**WASHC1 (WASH complex subunit 1) in Sus scrofa**

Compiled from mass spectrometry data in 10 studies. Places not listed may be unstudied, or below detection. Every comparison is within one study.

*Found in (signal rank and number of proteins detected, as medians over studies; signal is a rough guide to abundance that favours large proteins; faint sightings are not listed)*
* kidney — no. 1600 of 3300 (1 study)
* anterior pituitary cells — no. 2400 of 6400 (1 study)
* lung — no. 2400 of 6100 (1 study)
* pancreatic ductal organoids — no. 2800 of 8300 (1 study)
* caudate nucleus — no. 2300 of 5100 (1 study)
* lung — no. 2200 of 4600 (1 study)
* cerebral cortex — no. 2500 of 4600 (1 study)
* liver — no. 2800 of 5600 (1 study)
* pituitary gland — no. 3300 of 6400 (1 study)
* pancreas — no. 3600 of 6900 (1 study)
* left ventricle — no. 3100 of 5000 (1 study)
* left atrium — no. 3300 of 5200 (1 study)
* right atrium — no. 3400 of 5200 (1 study)
* right ventricle — no. 3400 of 5000 (1 study)